Title: Ldb1 (LIM domain-binding protein 1) in Mus musculus

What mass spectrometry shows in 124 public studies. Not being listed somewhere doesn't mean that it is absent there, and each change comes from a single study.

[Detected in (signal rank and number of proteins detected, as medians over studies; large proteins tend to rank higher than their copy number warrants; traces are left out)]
primary neurons — no. 1400 of 9200 (1 study)
forebrain excitatory neurons — no. 1500 of 4700 (1 study)
somites — no. 2400 of 7500 (1 study)
embryonic cerebral cortex — no. 2200 of 6200 (2 studies, 2000 to 2400)
anterior presomitic mesoderm — no. 2500 of 7500 (1 study)
thymus — no. 2600 of 7900 (2 studies, 2300 to 2800)
NIH-3T3 cells — no. 2400 of 6800 (1 study)
posterior presomitic mesoderm — no. 2600 of 7400 (1 study)
head — no. 2400 of 5800 (1 study)
embryo — no. 2500 of 5700 (1 study)
spermatocytes — no. 2800 of 7000 (1 study)
neocortex — no. 2400 of 5100 (1 study)
retinal progenitor cells — no. 2300 of 4700 (1 study)
spermatogonia — no. 3000 of 7300 (1 study)
MEF cells — no. 2600 of 5100 (1 study)
ovary — no. 3200 of 7900 (1 study)
blood progenitor cells — no. 3400 of 8300 (1 study)
retina — no. 3000 of 6100 (5 studies, 2600 to 3800)
inhibitory forebrain neurons — no. 2400 of 3800 (1 study)
preCFU-E bone marrow progenitors — no. 2600 of 4400 (1 study)
kidney tubules — no. 3200 of 6600 (1 study)
induced regulatory T cells — no. 2400 of 3800 (1 study)
naive CD4+ T cells — no. 2600 of 4200 (2 studies, 2500 to 2700)
brain — no. 3600 of 7800 (3 studies, 1900 to 4700)
skin fibroblasts — no. 3000 of 5400 (1 study)
podocytes — no. 3700 of 7400 (1 study)
cardiac outflow tract — no. 3400 of 6200 (1 study)
spleen — no. 3800 of 7800 (4 studies, 2800 to 5100)
activated splenocytes — no. 3100 of 5000 (1 study)
glomeruli — no. 4400 of 9700 (1 study)
Neuro-2a cells — no. 3800 of 7200 (2 studies, 3600 to 4100)
preMegE bone marrow progenitors — no. 2900 of 4200 (1 study)
cortical neurons — no. 3500 of 5800 (6 studies, 1900 to 5100)
hematopoietic progenitor cells — no. 3700 of 6600 (1 study)
Ba/F3 cells — no. 3300 of 4900 (1 study)
fibroblasts — no. 4100 of 7900 (1 study)
γδT17 cells — no. 3600 of 6100 (1 study)
CGR8 cells — no. 3600 of 6000 (1 study)
embryonic stem cells — no. 3800 of 6600 (8 studies, middle half 3400 to 4600)
bone marrow inflammatory monocytes — no. 3800 of 6700 (1 study)
calvarial osteoblasts — no. 3300 of 4800 (1 study)
T cells — no. 3900 of 6800 (2 studies, 3900 to 4000)
neuroblastoma tumor — no. 4300 of 8200 (2 studies, 3400 to 5300)
CD4+ T cells — no. 4100 of 7200 (4 studies, 3500 to 4300)
cytotoxic T cells — no. 3900 of 6700 (4 studies, 3100 to 4500)
microglia — no. 4000 of 7000 (5 studies, 630 to 4600)
embryonic fibroblasts — no. 4300 of 7700 (7 studies, 3100 to 5700)
gastruloids — no. 3600 of 5500 (1 study)
cerebral cortex — no. 4100 of 6800 (3 studies, 2500 to 5500)
Th17 cells — no. 4000 of 6000 (1 study)
muscle stem cells — no. 4300 of 6900 (1 study)
CD8+ T cells — no. 4400 of 6900 (8 studies, middle half 2400 to 4600)
testis — no. 5200 of 9600 (2 studies, 4700 to 5800)
hippocampus — no. 4400 of 6600 (2 studies)
C2C12 cells — no. 4600 of 7200 (1 study)
lung — no. 5300 of 9100 (3 studies, 4800 to 6000)
dorsal root ganglion — no. 5200 of 8800 (2 studies, 5000 to 5500)
B cells — no. 4900 of 7500 (1 study)
Th2 cells — no. 4800 of 7100 (1 study)
embryo head — no. 5000 of 7400 (1 study)
liver — no. 5500 of 8600 (3 studies, 4000 to 5600)

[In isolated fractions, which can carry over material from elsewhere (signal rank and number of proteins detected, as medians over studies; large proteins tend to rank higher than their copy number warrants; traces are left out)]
cerebral cortex, cytosol — no. 1500 of 8200 (1 study)
hippocampus, cytosol — no. 1700 of 7800 (1 study)
embryonic stem cells, chromatin — no. 1900 of 7900 (1 study)

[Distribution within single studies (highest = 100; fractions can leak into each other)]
fractions of neural stem cells: nucleus 100, whole 49, cytosol 34

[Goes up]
immortalized mouse embryonic fibroblasts; Lonp1 siRNA knockdown (48 h) vs non-targeting siRNA: quantified only in LONP1 KD (n=3)
mouse embryonic stem cells (E14TG2a) differentiated towards epiblast-like cells; 48 h of epiblast-like cell induction vs untreated: 2.8-fold (n=4)
mouse embryonic stem cells (E14TG2a) differentiated towards epiblast-like cells; 72 h of epiblast-like cell induction vs untreated: 2.7-fold (n=4)
mouse E14Tg2a embryonic stem cells; serum/LIF steady state vs 2iL ground state: 2.2-fold (n=3)
mouse E14Tg2a embryonic stem cells; epiblast-like stem cells (72 h) vs 2iL ground state: 1.8-fold (n=3)
mouse E14Tg2a embryonic stem cells; 2iL to serum/LIF for 1 day vs 2iL: 1.7-fold (n=3)
mouse E14Tg2a embryonic stem cells; 2iL to serum/LIF for 3 days vs 2iL: 1.5-fold (n=3)
epiblast-like cells differentiated for 48 h from mouse J1 embryonic stem cells vs naive mouse J1 embryonic stem cells cultured in 2i/LIF; epiblast-like cells (48 h differentiation) vs naive embryonic stem cells, both wild type: 2.3-fold (n=3)
mouse embryonic stem cell-derived gastruloids; 48 h vs 0 h: 1.5-fold (n=3)
mouse embryonic stem cell-derived gastruloids; 72 h vs 0 h: 1.6-fold (n=3)
mouse embryonic stem cell-derived gastruloids; 96 h vs 0 h: 1.6-fold (n=3)
mouse embryonic stem cell-derived gastruloids; 120 h vs 0 h: 1.8-fold (n=3)
cultured mouse keratinocytes co-cultured with dermal fibroblasts; Foxn1 overexpression vs GFP control, both in normoxia: 1.6-fold

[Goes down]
B cells purified from lymph nodes of adult C57BL/6 mice; anti-CD40 (40 h) vs naive: 4-fold (n=3)
B cells purified from lymph nodes of adult C57BL/6 mice; anti-IgM (40 h) vs naive: 1.9-fold (n=3)
brain of C57BL/6J mice; 4 weeks vs 1 week of age: 2.1-fold (n=9)
mouse C3H10T1/2 cells; Acly shRNA knockdown vs control: 1.8-fold (n=3)
in vitro activated cytotoxic T lymphocytes from mouse, maintained in IL-2; Usp30 knockout vs wild type, IL-2 maintained: 1.7-fold (n=4)
in vitro activated cytotoxic T lymphocytes from mouse, maintained in IL-2; Usp30 knockout vs wild type, both restimulated with anti-CD3 for 4.5 h: 1.6-fold (n=4)
in vitro activated cytotoxic T lymphocytes from mouse, maintained in IL-2; Usp30 knockout vs wild type, both restimulated with anti-CD3 for 4.5 h plus cycloheximide: 1.7-fold (n=4)
mouse EPP2 pancreatic cancer cells with doxycycline-induced Cas9; Elp3 knockout vs control, both with 50 nM rapamycin: 1.5-fold (n=5)
mouse Hepa1-6 hepatoma cells; 6-AN/Cys@ZIF-8 (24 h) vs untreated: 2-fold (n=4)
immortalized adult-derived mouse microglial (IMG) cells; LPS (24 h) vs untreated, in wild type cells: 1.5-fold (n=3)
kidney of C57BL/6J mice; 4 weeks vs 1 week of age: quantified only in 1 week (n=10)
mouse embryonic fibroblast (MEF) cells; osmotic stress (sucrose 450 mosm/L, 24 h) vs control medium, both mock transfected: 3.3-fold (n=5)
mouse embryonic fibroblast (MEF) cells; osmotic stress (sucrose 450 mosm/L, 24 h) vs control medium, both Bpgm knockdown: 3.5-fold (n=5)
neural stem cells differentiated in culture from mouse E14 embryonic stem cells; Mettl9 knockout vs wild type: 1.7-fold (n=3)
oocytes isolated from mouse ovaries; postnatal day 5 vs day 2: 5.1-fold (n=6)
sorted male germ cells from mouse testis; zygotene vs leptotene spermatocytes: 8.6-fold (n=3)
sorted male germ cells from mouse testis; early pachytene vs zygotene spermatocytes: 1.6-fold (n=3)
spleen of C57BL/6J mice; 4 weeks vs 1 week of age: 2.2-fold (n=10)
spleen of C57BL/6J mice; 8 weeks vs 4 weeks of age: 1.8-fold (n=10)

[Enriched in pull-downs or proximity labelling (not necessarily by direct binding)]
immunoprecipitates from mouse DPY30-mAID embryonic stem cells; anti-RNAPII pull-down vs IgG control, DMSO-treated cells: 45-fold (n=3)
streptavidin pull-downs from mouse embryonic stem cells expressing a p300 proximity-labelling fusion; biotin-labelled p300 proximity pull-down vs no-biotin control: quantified only in Plus biotin (n=6)
streptavidin pull-downs from mouse gastruloids expressing a p300 proximity-labelling fusion; biotin-labelled p300 proximity pull-down vs no-biotin control: quantified only in Plus biotin (n=3)

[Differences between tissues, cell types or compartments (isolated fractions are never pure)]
FACS-sorted cells from mouse embryonic stem cell-derived gastruloids; BFP-positive vs reporter-negative cells: 2.6-fold lower (n=3)
mouse neural stem cells; nucleus vs whole cell input: 2-fold higher (n=4)
mouse neural stem cells; nucleus vs cytosol: 2.9-fold higher (n=4)
Mus musculus T-cell blasts; TIS vs parental cell lysate: 6.2-fold higher (n=3)
Mus musculus T-cell blasts; exosomes vs parental cell lysate: 12-fold higher (n=3)

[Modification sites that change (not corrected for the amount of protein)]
T61 phosphorylation (P70662): mouse Ba/F3 pro-B cells expressing JAK2 V617F; Ybx1 shRNA knockdown vs non-targeting shRNA: 2.9-fold lower (n=4)